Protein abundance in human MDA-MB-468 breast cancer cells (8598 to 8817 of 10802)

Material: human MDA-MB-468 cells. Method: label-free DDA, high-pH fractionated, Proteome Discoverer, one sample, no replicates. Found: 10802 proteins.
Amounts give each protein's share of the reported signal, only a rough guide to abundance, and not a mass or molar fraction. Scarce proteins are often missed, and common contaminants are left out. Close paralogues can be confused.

rank	gene	description	amount (ppm)
8598	ARSB	Arylsulfatase B	1.4
8599	COX18	Cytochrome c oxidase assembly protein COX18, mitochondrial	1.4
8600	MAP9	Microtubule-associated protein 9	1.4
8601	ADAP1	Arf-GAP with dual PH domain-containing protein 1	1.4
8602	PITX1	Pituitary homeobox 1	1.4
8603	PRR11	Proline-rich protein 11	1.4
8604	VCAN	Versican core protein	1.4
8605	LRCH2	Leucine-rich repeat and calponin homology domain-containing protein 2	1.4
8606	MON1A	Vacuolar fusion protein MON1 homolog A	1.4
8607	AKAP7	A-kinase anchor protein 7 isoform gamma	1.4
8608	METTL18	Histidine protein methyltransferase 1 homolog	1.4
8609	LAMC2	Laminin subunit gamma-2	1.4
8610	THY1	Thy-1 membrane glycoprotein	1.4
8611	MLLT10	Protein AF-10	1.4
8612	TOR4A	Torsin-4A	1.4
8613	H1-3	Histone H1.3	1.4
8614	RGN	Regucalcin	1.4
8615	HNF4G	Hepatocyte nuclear factor 4-gamma	1.4
8616	TRIM39	E3 ubiquitin-protein ligase TRIM39	1.4
8617	KLHL8	Kelch-like protein 8	1.4
8618	ZNF724	Zinc finger protein 724	1.4
8619	CTSL	Procathepsin L	1.4
8620	RBAK	RB-associated KRAB zinc finger protein	1.4
8621	GUCY1B1	Guanylate cyclase soluble subunit beta-1	1.4
8622	TMC4	Voltage-gated chloride channel TMC4	1.4
8623	TNRC6C	Trinucleotide repeat-containing gene 6C protein	1.4
8624	NR1H3	Oxysterols receptor LXR-alpha	1.4
8625	TMEM94	Transmembrane protein 94	1.4
8626	SLC2A8	Solute carrier family 2, facilitated glucose transporter member 8	1.4
8627	ARHGAP19	Rho GTPase-activating protein 19	1.4
8628	FANCM	Fanconi anemia group M protein	1.4
8629	ZNF784	Zinc finger protein 784	1.4
8630	CHKB	Choline/ethanolamine kinase	1.4
8631	GRB14	Growth factor receptor-bound protein 14	1.4
8632	MLXIP	MLX-interacting protein	1.4
8633	UNC5B	Netrin receptor UNC5B	1.4
8634	GTF3C6	General transcription factor 3C polypeptide 6	1.4
8635	TRIM7	E3 ubiquitin-protein ligase TRIM7	1.4
8636	IRX5	Iroquois-class homeodomain protein IRX-5	1.4
8637	MLXIPL	Carbohydrate-responsive element-binding protein	1.4
8638	ZNF526	Zinc finger protein 526	1.4
8639	ZBTB8A	Zinc finger and BTB domain-containing protein 8A	1.4
8640	COL13A1	Collagen alpha-1(XIII) chain	1.4
8641	KBTBD8	Kelch repeat and BTB domain-containing protein 8	1.4
8642	SYTL5	Synaptotagmin-like protein 5	1.4
8643	KIAA1958	Uncharacterized protein KIAA1958	1.4
8644	TTYH2	Protein tweety homolog 2	1.4
8645	TYRO3	Tyrosine-protein kinase receptor TYRO3	1.4
8646	SMIM1	Small integral membrane protein 1	1.4
8647	CSNK1G2	Casein kinase I isoform gamma-2	1.4
8648	USP53	Ubiquitin carboxyl-terminal hydrolase 53	1.4
8649	PCDHGB5	Protocadherin gamma-B5	1.4
8650	TULP3	Tubby-related protein 3	1.4
8651	DNAJC25	DnaJ homolog subfamily C member 25	1.4
8652	TAF1D	TATA box-binding protein-associated factor RNA polymerase I subunit D	1.4
8653	TRIML2	Probable E3 ubiquitin-protein ligase TRIML2	1.4
8654	ZUP1	Zinc finger-containing ubiquitin peptidase 1	1.4
8655	TYRP1	5,6-dihydroxyindole-2-carboxylic acid oxidase	1.4
8656	ABCA2	ATP-binding cassette sub-family A member 2	1.4
8657	LIPT1	Lipoyl amidotransferase LIPT1, mitochondrial	1.4
8658	ADH1C	Alcohol dehydrogenase 1C	1.4
8659	MFSD9	Major facilitator superfamily domain-containing protein 9	1.4
8660	NAA80	N-alpha-acetyltransferase 80	1.4
8661	SKA1	SKA complex subunit 1	1.4
8662	MAF1	Repressor of RNA polymerase III transcription MAF1 homolog	1.4
8663	GPR143	G-protein coupled receptor 143	1.4
8664	CDO1	Cysteine dioxygenase type 1	1.4
8665	MDP1	Magnesium-dependent phosphatase 1	1.4
8666	SYNE4	Nesprin-4	1.4
8667	POLE4	DNA polymerase epsilon subunit 4	1.4
8668	IRF1	Interferon regulatory factor 1	1.4
8669	SERAC1	Protein SERAC1	1.3
8670	CTDSPL	CTD small phosphatase-like protein	1.3
8671	TENM3	Teneurin-3	1.3
8672	TYR	Tyrosinase	1.3
8673	RNF146	E3 ubiquitin-protein ligase RNF146	1.3
8674	GPX2	Glutathione peroxidase 2	1.3
8675	SLC38A7	Sodium-coupled neutral amino acid transporter 7	1.3
8676	TMEM19	Transmembrane protein 19	1.3
8677	FAM89B	Leucine repeat adapter protein 25	1.3
8678	DNAL1	Dynein axonemal light chain 1	1.3
8679	SPPL2B	Signal peptide peptidase-like 2B	1.3
8680	EFNA5	Ephrin-A5	1.3
8681	KATNIP	Katanin-interacting protein	1.3
8682	ASGR1	Asialoglycoprotein receptor 1	1.3
8683	STON1	Stonin-1	1.3
8684	ZNF160	Zinc finger protein 160	1.3
8685	C12orf60	Uncharacterized protein C12orf60	1.3
8686	FAP	Prolyl endopeptidase FAP	1.3
8687	GPRIN2	G protein-regulated inducer of neurite outgrowth 2	1.3
8688	BICDL1	BICD family-like cargo adapter 1	1.3
8689	VSTM2L	V-set and transmembrane domain-containing protein 2-like protein	1.3
8690	GFOD2	Glucose-fructose oxidoreductase domain-containing protein 2	1.3
8691	ARMC5	Armadillo repeat-containing protein 5	1.3
8692	ZNF770	Zinc finger protein 770	1.3
8693	MAP3K3	Mitogen-activated protein kinase kinase kinase 3	1.3
8694	MTMR10	Myotubularin-related protein 10	1.3
8695	PCGF3	Polycomb group RING finger protein 3	1.3
8696	ATPSCKMT	ATP synthase subunit C lysine N-methyltransferase	1.3
8697	ZNF142	Zinc finger protein 142	1.3
8698	LRRC15	Leucine-rich repeat-containing protein 15	1.3
8699	ZBTB38	Zinc finger and BTB domain-containing protein 38	1.3
8700	TMEM242	Transmembrane protein 242	1.3
8701	CCDC85B	Coiled-coil domain-containing protein 85B	1.3
8702	SENP8	Sentrin-specific protease 8	1.3
8703	GJB1	Gap junction beta-1 protein	1.3
8704	DBP	D site-binding protein	1.3
8705	ST3GAL5	Lactosylceramide alpha-2,3-sialyltransferase	1.3
8706	SLC15A2	Solute carrier family 15 member 2	1.3
8707	GALNT11	Polypeptide N-acetylgalactosaminyltransferase 11	1.3
8708	DGCR6L	Protein DGCR6L	1.3
8709	DNAJC14	DnaJ homolog subfamily C member 14	1.3
8710	HPGD	15-hydroxyprostaglandin dehydrogenase [NAD(+)]	1.3
8711	SHQ1	Protein SHQ1 homolog	1.3
8712	ETV4	ETS translocation variant 4	1.3
8713	PLEKHG4B	Pleckstrin homology domain-containing family G member 4B	1.3
8714	IFT88	Intraflagellar transport protein 88 homolog	1.3
8715	SLC6A6	Sodium- and chloride-dependent taurine transporter	1.3
8716	ZNF627	Zinc finger protein 627	1.3
8717	TENT4A	Terminal nucleotidyltransferase 4A	1.3
8718	LIN52	Protein lin-52 homolog	1.3
8719	CPAMD8	C3 and PZP-like alpha-2-macroglobulin domain-containing protein 8	1.3
8720	C9orf72	Guanine nucleotide exchange factor C9orf72	1.3
8721	GCNT2	N-acetyllactosaminide beta-1,6-N-acetylglucosaminyl-transferase	1.3
8722	ULBP3	UL16-binding protein 3	1.3
8723	TMPRSS3	Transmembrane protease serine 3	1.3
8724	ZNF446	Zinc finger protein 446	1.3
8725	HKDC1	Hexokinase HKDC1	1.3
8726	GDF15	Growth/differentiation factor 15	1.3
8727	CDKN1A	Cyclin-dependent kinase inhibitor 1	1.3
8728	DUSP6	Dual specificity protein phosphatase 6	1.3
8729	PLAT	Tissue-type plasminogen activator	1.3
8730	NBEA	Neurobeachin	1.3
8731	ITGB1BP1	Integrin beta-1-binding protein 1	1.3
8732	THNSL2	Threonine synthase-like 2	1.3
8733	FST	Follistatin	1.3
8734	SLC46A1	Proton-coupled folate transporter	1.3
8735	SETD6	N-lysine methyltransferase SETD6	1.3
8736	ZBTB4	Zinc finger and BTB domain-containing protein 4	1.3
8737	MYO15B	Unconventional myosin-XVB	1.3
8738	DUS4L	tRNA-dihydrouridine(20a/20b) synthase [NAD(P)+]-like	1.3
8739	TGFB1	Transforming growth factor beta-1 proprotein	1.3
8740	PLCL2	Inactive phospholipase C-like protein 2	1.3
8741	SLCO4A1	Solute carrier organic anion transporter family member 4A1	1.3
8742	SIDT2	SID1 transmembrane family member 2	1.3
8743	PAGR1	PAXIP1-associated glutamate-rich protein 1	1.3
8744	PMP2	Myelin P2 protein	1.3
8745	NDUFV3	NADH dehydrogenase [ubiquinone] flavoprotein 3, mitochondrial	1.3
8746	FAM193B	Protein FAM193B	1.3
8747	RBM18	Probable RNA-binding protein 18	1.3
8748	C1orf210	Type III endosome membrane protein TEMP	1.3
8749	LRRC58	Leucine-rich repeat-containing protein 58	1.3
8750	ZBTB39	Zinc finger and BTB domain-containing protein 39	1.3
8751	FAT2	Protocadherin Fat 2	1.3
8752	PARP16	Protein mono-ADP-ribosyltransferase PARP16	1.3
8753	CHST13	Carbohydrate sulfotransferase 13	1.3
8754	AP1S3	AP-1 complex subunit sigma-3	1.3
8755	ALPK1	Alpha-protein kinase 1	1.3
8756	TERF1	Telomeric repeat-binding factor 1	1.2
8757	MVB12B	Multivesicular body subunit 12B	1.2
8758	TUSC2	Tumor suppressor candidate 2	1.2
8759	FURIN	Furin	1.2
8760	S100B	Protein S100-B	1.2
8761	ZNF239	Zinc finger protein 239	1.2
8762	CDC42EP3	Cdc42 effector protein 3	1.2
8763	RAB11FIP2	Rab11 family-interacting protein 2	1.2
8764	KIF27	Kinesin-like protein KIF27	1.2
8765	FAM133B	Protein FAM133B	1.2
8766	FAM219A	Protein FAM219A	1.2
8767	ANKRD10	Ankyrin repeat domain-containing protein 10	1.2
8768	RNF166	E3 ubiquitin-protein ligase RNF166	1.2
8769	SNTA1	Alpha-1-syntrophin	1.2
8770	APBA3	Amyloid-beta A4 precursor protein-binding family A member 3	1.2
8771	FCGRT	IgG receptor FcRn large subunit p51	1.2
8772	NOCT	Nocturnin	1.2
8773	BHLHE40	Class E basic helix-loop-helix protein 40	1.2
8774	MEGF6	Multiple epidermal growth factor-like domains protein 6	1.2
8775	MANSC1	MANSC domain-containing protein 1	1.2
8776	KLK8	Kallikrein-8	1.2
8777	DEF8	Differentially expressed in FDCP 8 homolog	1.2
8778	EFCAB7	EF-hand calcium-binding domain-containing protein 7	1.2
8779	RCE1	CAAX prenyl protease 2	1.2
8780	ZNF564	Zinc finger protein 564	1.2
8781	OTUD3	OTU domain-containing protein 3	1.2
8782	CACHD1	VWFA and cache domain-containing protein 1	1.2
8783	FOXO6	Forkhead box protein O6	1.2
8784	VKORC1	Vitamin K epoxide reductase complex subunit 1	1.2
8785	TPPP	Tubulin polymerization-promoting protein	1.2
8786	RHOD	Rho-related GTP-binding protein RhoD	1.2
8787	BRF2	Transcription factor IIIB 50 kDa subunit	1.2
8788	CITED4	Cbp/p300-interacting transactivator 4	1.2
8789	ELL2	RNA polymerase II elongation factor ELL2	1.2
8790	CHIC2	Cysteine-rich hydrophobic domain-containing protein 2	1.2
8791	REXO5	RNA exonuclease 5	1.2
8792	AMH	Muellerian-inhibiting factor	1.2
8793	DLG2	Disks large homolog 2	1.2
8794	ZNF510	Zinc finger protein 510	1.2
8795	FUT11	GDP-fucose protein O-fucosyltransferase 4	1.2
8796	EDARADD	Ectodysplasin-A receptor-associated adapter protein	1.2
8797	EBF1	Transcription factor COE1	1.2
8798	SOWAHB	Ankyrin repeat domain-containing protein SOWAHB	1.2
8799	BAAT	Bile acid-CoA:amino acid N-acyltransferase	1.2
8800	INHBE	Inhibin beta E chain	1.2
8801	JARID2	Protein Jumonji	1.2
8802	LRP3	Low-density lipoprotein receptor-related protein 3	1.2
8803	PRR5	Proline-rich protein 5	1.2
8804	NEDD9	Enhancer of filamentation 1	1.2
8805	PGAP6	Post-GPI attachment to proteins factor 6	1.2
8806	DDX43	Probable ATP-dependent RNA helicase DDX43	1.2
8807	AP1AR	AP-1 complex-associated regulatory protein	1.2
8808	GLCCI1	Glucocorticoid-induced transcript 1 protein	1.2
8809	NCR3LG1	Natural cytotoxicity triggering receptor 3 ligand 1	1.2
8810	SGCE	Epsilon-sarcoglycan	1.2
8811	KLHL21	Kelch-like protein 21	1.2
8812	SEL1L3	Protein sel-1 homolog 3	1.2
8813	TMEM127	Transmembrane protein 127	1.2
8814	CPEB3	Cytoplasmic polyadenylation element-binding protein 3	1.2
8815	ZNF689	Zinc finger protein 689	1.2
8816	RNF26	E3 ubiquitin-protein ligase RNF26	1.2
8817	PALM3	Paralemmin-3	1.2